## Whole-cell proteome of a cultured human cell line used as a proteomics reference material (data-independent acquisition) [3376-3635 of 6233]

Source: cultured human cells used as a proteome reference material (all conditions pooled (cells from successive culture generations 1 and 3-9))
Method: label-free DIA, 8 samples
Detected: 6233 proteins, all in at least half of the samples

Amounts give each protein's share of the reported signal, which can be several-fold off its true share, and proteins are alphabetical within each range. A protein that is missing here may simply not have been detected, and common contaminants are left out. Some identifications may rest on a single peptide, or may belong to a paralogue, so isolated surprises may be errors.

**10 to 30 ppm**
Alpha- and gamma-adaptin-binding protein p34 (AAGAB) [Q6PD74]
Angio-associated migratory cell protein (AAMP) [Q13685]
Protein AAR2 homolog (AAR2) [Q9Y312]
Protein AATF (AATF) [Q9NY61]
Short/branched chain specific acyl-CoA dehydrogenase, mitochondrial (ACADSB) [P45954]
Acyl-coenzyme A thioesterase 8 (ACOT8) [O14734]
2-aminoethanethiol dioxygenase (ADO) [Q96SZ5]
Aftiphilin (AFTPH) [Q6ULP2]
Arf-GAP with GTPase, ANK repeat and PH domain-containing protein 3 (AGAP3) [Q96P47]
1-acyl-sn-glycerol-3-phosphate acyltransferase epsilon (AGPAT5) [Q9NUQ2]
A-kinase anchor protein 1, mitochondrial (AKAP1) [Q92667]
A-kinase anchor protein 8-like (AKAP8L) [Q9ULX6]
Delta-1-pyrroline-5-carboxylate dehydrogenase, mitochondrial (ALDH4A1) [P30038]
Alpha-ketoglutarate-dependent dioxygenase alkB homolog 4 (ALKBH4) [Q9NXW9]
Annexin A3 (ANXA3) [P12429]
Rho GTPase-activating protein 45 (ARHGAP45) [Q92619]
ADP-ribosylation factor-like protein 6-interacting protein 4 (ARL6IP4) [Q66PJ3]
Arpin (ARPIN) [Q7Z6K5]
Activating signal cointegrator 1 complex subunit 3 (ASCC3) [Q8N3C0]
Set1/Ash2 histone methyltransferase complex subunit ASH2 (ASH2L) [Q9UBL3]
ATPase inhibitor, mitochondrial (ATP5IF1) [Q9UII2]
V-type proton ATPase subunit D (ATP6V1D) [Q9Y5K8]
Copper-transporting ATPase 1 (ATP7A) [Q04656]
ATP synthase mitochondrial F1 complex assembly factor 2 (ATPAF2) [Q8N5M1]
Ataxin-3-like protein (ATXN3L) [Q9H3M9]
Aurora kinase A (AURKA) [O14965]
Bile acid-CoA:amino acid N-acyltransferase (BAAT) [Q14032]
BRISC and BRCA1-A complex member 2 (BABAM2) [Q9NXR7]
Breast cancer anti-estrogen resistance protein 1 (BCAR1) [P56945]
2-oxoisovalerate dehydrogenase subunit alpha, mitochondrial (BCKDHA) [P12694]
Bromodomain-containing protein 4 (BRD4) [O60885]
VWFA and cache domain-containing protein 1 (CACHD1) [Q5VU97]
Coiled-coil domain-containing protein 134 (CCDC134) [Q9H6E4]
Mitochondrial potassium channel (CCDC51) [Q96ER9]
Coiled-coil domain-containing protein 93 (CCDC93) [Q567U6]
Cell division cycle protein 27 homolog (CDC27) [P30260]
CDK5 regulatory subunit-associated protein 3 (CDK5RAP3) [Q96JB5]
Cyclin-dependent kinase 6 (CDK6) [Q00534]
CDKN2A-interacting protein (CDKN2AIP) [Q9NXV6]
Ceramide transfer protein (CERT1) [Q9Y5P4]
Rab proteins geranylgeranyltransferase component A 1 (CHM) [P24386]
Clusterin (CLU) [P10909]
CKLF-like MARVEL transmembrane domain-containing protein 3 (CMTM3) [Q96MX0]
CCR4-NOT transcription complex subunit 7 (CNOT7) [Q9UIV1]
Protein canopy homolog 4 (CNPY4) [Q8N129]
Conserved oligomeric Golgi complex subunit 7 (COG7) [P83436]
Coilin (COIL) [P38432]
Collagen alpha-1(VII) chain (COL7A1) [Q02388]
COMM domain-containing protein 9 (COMMD9) [Q9P000]
Carnitine O-acetyltransferase (CRAT) [P43155]
CREB-binding protein (CREBBP) [Q92793]
CTD nuclear envelope phosphatase 1 (CTDNEP1) [O95476]
Cystathionine gamma-lyase (CTH) [P32929]
Copper homeostasis protein cutC homolog (CUTC) [Q9NTM9]
Spliceosome-associated protein CWC15 homolog (CWC15) [Q9P013]
CWF19-like protein 1 (CWF19L1) [Q69YN2]
Cytochrome b-245 chaperone 1 (CYBC1) [Q9BQA9]
Dephospho-CoA kinase domain-containing protein (DCAKD) [Q8WVC6]
Derlin-2 (DERL2) [Q9GZP9]
Decreased expression in renal and prostate cancer protein (DERPC) [P0CG12]
Dehydrogenase/reductase SDR family member 7B (DHRS7B) [Q6IAN0]
DnaJ homolog subfamily B member 4 (DNAJB4) [Q9UDY4]
Dipeptidyl peptidase 2 (DPP7) [Q9UHL4]
Dual specificity protein phosphatase 12 (DUSP12) [Q9UNI6]
Receptor-binding cancer antigen expressed on SiSo cells (EBAG9) [O00559]
Polycomb protein EED (EED) [O75530]
Eukaryotic translation initiation factor 4E type 2 (EIF4E2) [O60573]
Eukaryotic translation initiation factor 4E-binding protein 1 (EIF4EBP1) [Q13541]
Engulfment and cell motility protein 2 (ELMO2) [Q96JJ3]
ELMO domain-containing protein 2 (ELMOD2) [Q8IZ81]
Elongator complex protein 1 (ELP1) [O95163]
Elongator complex protein 2 (ELP2) [Q6IA86]
Elongator complex protein 3 (ELP3) [Q9H9T3]
Endonuclease G, mitochondrial (ENDOG) [Q14249]
Protein 4.1 (EPB41) [P11171]
Epidermal growth factor receptor substrate 15 (EPS15) [P42566]
3'-5' exoribonuclease 1 (ERI1) [Q8IV48]
Exocyst complex component 6 (EXOC6) [Q8TAG9]
Exosome complex component RRP42 (EXOSC7) [Q15024]
FAS-associated death domain protein (FADD) [Q13158]
Protein FAM91A1 (FAM91A1) [Q658Y4]
FK506-binding protein 15 (FKBP15) [Q5T1M5]
Formin-binding protein 1-like (FNBP1L) [Q5T0N5]
Protein farnesyltransferase/geranylgeranyltransferase type-1 subunit alpha (FNTA) [P49354]
Plasma alpha-L-fucosidase (FUCA2) [Q9BTY2]
FUN14 domain-containing protein 2 (FUNDC2) [Q9BWH2]
Frataxin, mitochondrial (FXN) [Q16595]
Polypeptide N-acetylgalactosaminyltransferase 1 (GALNT1) [Q10472]
Vitamin K-dependent gamma-carboxylase (GGCX) [P38435]
Cytokine-like nuclear factor N-PAC (GLYR1) [Q49A26]
Mannose-1-phosphate guanylyltransferase regulatory subunit alpha (GMPPA) [Q96IJ6]
Golgin subfamily A member 4 (GOLGA4) [Q13439]
Gephyrin (GPHN) [Q9NQX3]
Maleylacetoacetate isomerase (GSTZ1) [O43708]
Transcription initiation factor IIA subunit 1 (GTF2A1) [P52655]
Transcription initiation factor IIB (GTF2B) [Q00403]
General transcription factor 3C polypeptide 2 (GTF3C2) [Q8WUA4]
Intracellular hyaluronan-binding protein 4 (HABP4) [Q5JVS0]
Probable E3 ubiquitin-protein ligase HERC4 (HERC4) [Q5GLZ8]
Insulin-like growth factor 1 (IGF1) [P05019]
Integrator complex subunit 3 (INTS3) [Q68E01]
Ras GTPase-activating-like protein IQGAP2 (IQGAP2) [Q13576]
Iron-sulfur cluster assembly enzyme ISCU (ISCU) [Q9H1K1]
E3 ubiquitin-protein ligase Itchy homolog (ITCH) [Q96J02]
3-ketodihydrosphingosine reductase (KDSR) [Q06136]
Uncharacterized protein KIAA1755 (KIAA1755) [Q5JYT7]
Kinesin-like protein KIF14 (KIF14) [Q15058]
Kinesin-like protein KIF2C (KIF2C) [Q99661]
Chromosome-associated kinesin KIF4A (KIF4A) [O95239]
Histone-lysine N-methyltransferase 2C (KMT2C) [Q8NEZ4]
GTPase KRas (KRAS) [P01116]
Trans-3-hydroxy-L-proline dehydratase (L3HYPDH) [Q96EM0]
LanC-like protein 2 (LANCL2) [Q9NS86]
Leucine--tRNA ligase, mitochondrial (LARS2) [Q15031]
Legumain (LGMN) [Q99538]
Lysosomal acid lipase/cholesteryl ester hydrolase (LIPA) [P38571]
LLGL scribble cell polarity complex component 2 (LLGL2) [Q6P1M3]
Lysophospholipid acyltransferase LPCAT4 (LPCAT4) [Q643R3]
Prolow-density lipoprotein receptor-related protein 1 (LRP1) [Q07954]
Alpha-2-macroglobulin receptor-associated protein (LRPAP1) [P30533]
Leucine-rich repeat-containing protein 40 (LRRC40) [Q9H9A6]
U6 snRNA-associated Sm-like protein LSm1 (LSM1) [O15116]
Myelin basic protein (MBP) [P02686]
Mediator of RNA polymerase II transcription subunit 15 (MED15) [Q96RN5]
Microfibrillar-associated protein 1 (MFAP1) [P55081]
MICOS complex subunit MIC13 (MICOS13) [Q5XKP0]
Calcium uptake protein 1, mitochondrial (MICU1) [Q9BPX6]
Molybdenum cofactor sulfurase (MOCOS) [Q96EN8]
U3 small nucleolar ribonucleoprotein protein MPP10 (MPHOSPH10) [O00566]
Myosin phosphatase Rho-interacting protein (MPRIP) [Q6WCQ1]
rRNA methyltransferase 1, mitochondrial (MRM1) [Q6IN84]
Large ribosomal subunit protein uL13m (MRPL13) [Q9BYD1]
Large ribosomal subunit protein uL16m (MRPL16) [Q9NX20]
Small ribosomal subunit protein uS10m (MRPS10) [P82664]
Small ribosomal subunit protein uS17m (MRPS17) [Q9Y2R5]
Small ribosomal subunit protein mS25 (MRPS25) [P82663]
Small ribosomal subunit protein uS9m (MRPS9) [P82933]
Cytochrome c oxidase subunit 1 (MT-CO1) [P00395]
NADH-ubiquinone oxidoreductase chain 1 (MT-ND1) [P03886]
Microsomal triglyceride transfer protein large subunit (MTTP) [P55157]
Unconventional myosin-Va (MYO5A) [Q9Y4I1]
Nucleus accumbens-associated protein 1 (NACC1) [Q96RE7]
Nicotinate phosphoribosyltransferase (NAPRT) [Q6XQN6]
Nucleoporin NDC1 (NDC1) [Q9BTX1]
NADH dehydrogenase [ubiquinone] 1 alpha subcomplex subunit 11 (NDUFA11) [Q86Y39]
NADH dehydrogenase [ubiquinone] 1 subunit C2 (NDUFC2) [O95298]
Nuclear envelope integral membrane protein 1 (NEMP1) [O14524]
Sialidase-4 (NEU4) [Q8WWR8]
Nuclear factor NF-kappa-B p105 subunit (NFKB1) [P19838]
Nuclear transcription factor Y subunit beta (NFYB) [P25208]
Nuclear transcription factor Y subunit gamma (NFYC) [Q13952]
Nischarin (NISCH) [Q9Y2I1]
Nucleolar protein 10 (NOL10) [Q9BSC4]
Nucleoplasmin-3 (NPM3) [O75607]
Neuronal cell adhesion molecule (NRCAM) [Q92823]
Cytosolic 5'-nucleotidase 3A (NT5C3A) [Q9H0P0]
5'-nucleotidase domain-containing protein 3 (NT5DC3) [Q86UY8]
NudC domain-containing protein 2 (NUDCD2) [Q8WVJ2]
Protein O-GlcNAcase (OGA) [O60502]
Phosducin-like protein 3 (PDCL3) [Q9H2J4]
Sister chromatid cohesion protein PDS5 homolog B (PDS5B) [Q9NTI5]
Platelet endothelial cell adhesion molecule (PECAM1) [P16284]
PH-interacting protein (PHIP) [Q8WWQ0]
Phosphatidylinositol 4-kinase beta (PI4KB) [Q9UBF8]
Protein PIGBOS1 (PIGBOS1) [A0A0B4J2F0]
GPI-anchor transamidase (PIGK) [Q92643]
Phosphoinositide 3-kinase regulatory subunit 4 (PIK3R4) [Q99570]
Type 2 phosphatidylinositol 4,5-bisphosphate 4-phosphatase (PIP4P2) [Q8N4L2]
Pirin (PIR) [O00625]
Cytosolic phospholipase A2 gamma (PLA2G4C) [Q9UP65]
Phospholipase A-2-activating protein (PLAA) [Q9Y263]
Calcium-independent phospholipase A2-gamma (PNPLA8) [Q9NP80]
DNA-directed RNA polymerase I subunit RPA43 (POLR1F) [Q3B726]
DNA-directed RNA polymerase II subunit RPB4 (POLR2D) [O15514]
DNA-directed RNA polymerase II subunit RPB7 (POLR2G) [P62487]
Protein phosphatase inhibitor 2 (PPP1R2) [P41236]
Serine/threonine-protein phosphatase 2A 56 kDa regulatory subunit alpha isoform (PPP2R5A) [Q15172]
5'-AMP-activated protein kinase catalytic subunit alpha-2 (PRKAA2) [P54646]
Serine/threonine-protein kinase D2 (PRKD2) [Q9BZL6]
N-acetyltaurine hydrolase (PTER) [Q96BW5]
Protein tyrosine phosphatase type IVA 2 (PTP4A2) [Q12974]
Tyrosine-protein phosphatase non-receptor type 2 (PTPN2) [P17706]
Poliovirus receptor (PVR) [P15151]
Transcriptional regulator QRICH1 (QRICH1) [Q2TAL8]
Ras-related protein Rab-23 (RAB23) [Q9ULC3]
Rab GTPase-binding effector protein 2 (RABEP2) [Q9H5N1]
Ras-related C3 botulinum toxin substrate 3 (RAC3) [P60763]
Reticulophagy regulator 3 (RETREG3) [Q86VR2]
Rhomboid domain-containing protein 2 (RHBDD2) [Q6NTF9]
E3 ubiquitin ligase RNF121 (RNF121) [Q9H920]
E3 ubiquitin-protein ligase BRE1A (RNF20) [Q5VTR2]
Ribonuclease P protein subunit p38 (RPP38) [P78345]
Active regulator of SIRT1 (RPS19BP1) [Q86WX3]
RUN and FYVE domain-containing protein 1 (RUFY1) [Q96T51]
Protein S100-A2 (S100A2) [P29034]
Protein strawberry notch homolog 1 (SBNO1) [A3KN83]
Protein SCAF11 (SCAF11) [Q99590]
Protein SDA1 homolog (SDAD1) [Q9NVU7]
Protein sel-1 homolog 1 (SEL1L) [Q9UBV2]
Plasminogen activator inhibitor 1 (SERPINE1) [P05121]
N-sulphoglucosamine sulphohydrolase (SGSH) [P51688]
Solute carrier family 12 member 2 (SLC12A2) [P55011]
Zinc transporter ZIP3 (SLC39A3) [Q9BRY0]
Kanadaptin (SLC4A1AP) [Q9BWU0]
Cystine/glutamate transporter (SLC7A11) [Q9UPY5]
Survival of motor neuron-related-splicing factor 30 (SMNDC1) [O75940]
Synaptosomal-associated protein 29 (SNAP29) [O95721]
Vacuolar-sorting protein SNF8 (SNF8) [Q96H20]
Snurportin-1 (SNUPN) [O95149]
Sorting nexin-17 (SNX17) [Q15036]
Osteopontin (SPP1) [P10451]
RNA polymerase II subunit A C-terminal domain phosphatase SSU72 (SSU72) [Q9NP77]
Metalloreductase STEAP2 (STEAP2) [Q8NFT2]
Serine/threonine-protein kinase 38 (STK38) [Q15208]
Receptor for retinol uptake STRA6 (STRA6) [Q9BX79]
Striatin-4 (STRN4) [Q9NRL3]
Syntaxin-8 (STX8) [Q9UNK0]
SUN domain-containing protein 2 (SUN2) [Q9UH99]
Surfeit locus protein 6 (SURF6) [O75683]
Protein SYS1 homolog (SYS1) [Q8N2H4]
Translational activator of cytochrome c oxidase 1 (TACO1) [Q9BSH4]
Serine/threonine-protein kinase TAO3 (TAOK3) [Q9H2K8]
Transcription elongation factor A protein-like 4 (TCEAL4) [Q96EI5]
V-type proton ATPase 116 kDa subunit a 3 (TCIRG1) [Q13488]
THO complex subunit 7 (THOC7) [Q6I9Y2]
Mitochondrial import inner membrane translocase subunit Tim21 (TIMM21) [Q9BVV7]
Transmembrane 7 superfamily member 3 (TM7SF3) [Q9NS93]
Transmembrane protein 179B (TMEM179B) [Q7Z7N9]
Transmembrane protein 230 (TMEM230) [Q96A57]
Transmembrane protein 263 (TMEM263) [Q8WUH6]
Transmembrane protein 94 (TMEM94) [Q12767]
Tumor necrosis factor receptor superfamily member 10B (TNFRSF10B) [O14763]
Thiopurine S-methyltransferase (TPMT) [P51580]
Trafficking protein particle complex subunit 4 (TRAPPC4) [Q9Y296]
E3 ubiquitin-protein ligase TRIM56 (TRIM56) [Q9BRZ2]
TRIO and F-actin-binding protein (TRIOBP) [Q9H2D6]
Cdc42-interacting protein 4 (TRIP10) [Q15642]
tRNA (guanine(26)-N(2))-dimethyltransferase (TRMT1) [Q9NXH9]
tRNA (uracil-5-)-methyltransferase homolog A (TRMT2A) [Q8IZ69]
TSC22 domain family protein 2 (TSC22D2) [O75157]
TSC22 domain family protein 4 (TSC22D4) [Q9Y3Q8]
Pre-rRNA-processing protein TSR2 homolog (TSR2) [Q969E8]
Dolichyl-diphosphooligosaccharide--protein glycosyltransferase subunit TUSC3 (TUSC3) [Q13454]
UDP-N-acetylhexosamine pyrophosphorylase (UAP1) [Q16222]
Ubiquitin-conjugating enzyme E2 G2 (UBE2G2) [P60604]
Ubiquitin-protein ligase E3C (UBE3C) [Q15386]
UBX domain-containing protein 7 (UBXN7) [O94888]
Ubiquitin carboxyl-terminal hydrolase 3 (USP3) [Q9Y6I4]
Ubiquitin carboxyl-terminal hydrolase 47 (USP47) [Q96K76]
UDP-glucuronic acid decarboxylase 1 (UXS1) [Q8NBZ7]
Protein virilizer homolog (VIRMA) [Q69YN4]
Vacuolar protein sorting-associated protein 11 homolog (VPS11) [Q9H270]
Vacuolar protein-sorting-associated protein 25 (VPS25) [Q9BRG1]
Syndetin (VPS50) [Q96JG6]
Vesicle transport through interaction with t-SNAREs homolog 1B (VTI1B) [Q9UEU0]
ATPase WRNIP1 (WRNIP1) [Q96S55]
Protein YIF1A (YIF1A) [O95070]
Transcriptional repressor protein YY1 (YY1) [P25490]
Abscission/NoCut checkpoint regulator (ZFYVE19) [Q96K21]
Zinc finger protein 428 (ZNF428) [Q96B54]